## Danio rerio ablim1b – actin binding LIM protein 1b [ENSDARP00000127435]

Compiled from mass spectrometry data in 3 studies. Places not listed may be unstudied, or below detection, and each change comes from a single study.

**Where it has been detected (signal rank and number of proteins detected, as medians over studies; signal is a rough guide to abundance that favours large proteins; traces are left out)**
ventricle  no. 520 of 5000 (1 study)
atrium  no. 680 of 5300 (1 study)
liver  no. 2200 of 5200 (1 study)

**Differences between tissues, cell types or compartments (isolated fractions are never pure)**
lens nucleus vs lens cortex, in lens of adult wild-type AB zebrafish: 2.4× higher (n=3)